## Arabidopsis thaliana Subtilisin-like protease SBT1.7 (SBT1.7)

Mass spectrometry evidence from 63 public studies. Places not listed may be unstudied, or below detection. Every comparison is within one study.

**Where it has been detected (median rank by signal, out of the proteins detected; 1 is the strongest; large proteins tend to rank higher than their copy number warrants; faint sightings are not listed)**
seed | no. 310 of 1400 (3 studies, 250 to 740)
leaf epidermis | no. 610 of 3700 (1 study)
leaf trichomes | no. 310 of 940 (1 study)
dry seed | no. 610 of 2800 (1 study)
leaf epidermis (Arabidopsis thaliana with Fusarium graminearum) | no. 840 of 3600 (1 study)
leaf | no. 720 of 2600 (14 studies, middle half 570 to 910)
seedling | no. 900 of 3800 (19 studies, middle half 660 to 1100)
embryo | no. 670 of 1900 (1 study)
whole plant | no. 1100 of 4600 (5 studies, 640 to 1600)
seedling (Arabidopsis thaliana with Actinacidiphila bryophytorum) | no. 900 of 2400 (1 study)
seedling (Arabidopsis thaliana with Actinacidiphila cocklensis) | no. 950 of 2400 (1 study)
shoot | no. 1400 of 4400 (5 studies, 1100 to 3800)
rosette | no. 1300 of 3800 (3 studies, 600 to 1400)
root | no. 1700 of 5700 (6 studies, 1200 to 4200)
phyllosphere (Methylobacterium extorquens with Arabidopsis thaliana) | no. 1300 of 2200 (1 study)
cell suspension culture | no. 3000 of 4800 (1 study)

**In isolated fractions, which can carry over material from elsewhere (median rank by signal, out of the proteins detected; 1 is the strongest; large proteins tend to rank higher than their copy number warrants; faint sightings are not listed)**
leaf apoplast, apoplastic fluid (Arabidopsis thaliana with Albugo laibachii) | no. 9 of 2000 (1 study)
leaf, apoplastic fluid | no. 12 of 1300 (1 study)
leaf apoplast, apoplastic fluid | no. 12 of 1400 (2 studies, 12 to 13)
leaf apoplast, apoplastic fluid (Arabidopsis thaliana with Albugo candida) | no. 18 of 2000 (1 study)
seedling, culture medium | no. 24 of 950 (2 studies, 7 to 42)
rosette, apoplast | no. 37 of 820 (1 study)
hypocotyl, cytosol | no. 120 of 2900 (1 study)
leaf, cell wall | no. 140 of 2300 (1 study)
leaf, endogenous peptides | no. 50 of 180 (1 study)
seed, polysomes | no. 360 of 5300 (1 study)
seed, monosomes | no. 460 of 6300 (1 study)

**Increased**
rosette leaves of hydroponically grown Arabidopsis thaliana Col-0 plants; simultaneous copper and iron deficiency vs control: 1.5-fold (n=4)
seeds of Arabidopsis thaliana accession Cvi-0; imbibed (48 h) vs after-ripened seeds, monosomal fraction: 2.2-fold (n=3)
seeds of Arabidopsis thaliana accession Cvi-0 vs seeds of Arabidopsis thaliana accession Col-0; Cvi-0 vs Col-0, imbibed seeds, monosomal fraction: 2.3-fold (n=3)
3-day-old Arabidopsis thaliana seedlings; bpg2 mutant with heterozygous uS10c deletion vs wild type: 2.1-fold (n=3)
seedlings of Arabidopsis thaliana Col-0; 150 mM NaCl for 2 days vs untreated, in Col-0: 2.3-fold (n=3)
6-day-old Arabidopsis thaliana Col-0 seedlings; lincomycin vs untreated, in Col-0: 1.6-fold (n=3)
Arabidopsis thaliana Col-0 plants; nitrogen starvation vs control with nitrogen: 2.3-fold (n=4)
Arabidopsis thaliana plants; nitrogen starvation vs control with nitrogen, in atg5 knockout: 1.6-fold (n=4)
Arabidopsis thaliana plants; nitrogen starvation vs control with nitrogen, in atg7 knockout: 1.9-fold (n=4)
Arabidopsis thaliana plants; nitrogen starvation vs control with nitrogen, in atg8 nine-gene mutant: 1.8-fold (n=4)

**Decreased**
whole seedlings of Arabidopsis thaliana Col-0 grown 3 days in the dark; 72 h white light vs 0 h (etiolated): 1.7-fold (n=3)
whole seedlings of Arabidopsis thaliana Col-0 grown 3 days in the dark; 96 h white light vs 0 h (etiolated): 2.2-fold (n=3)

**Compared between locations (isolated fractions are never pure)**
Arabidopsis thaliana; purified trichomes vs trichome-depleted leaf: 4.2-fold higher (n=4)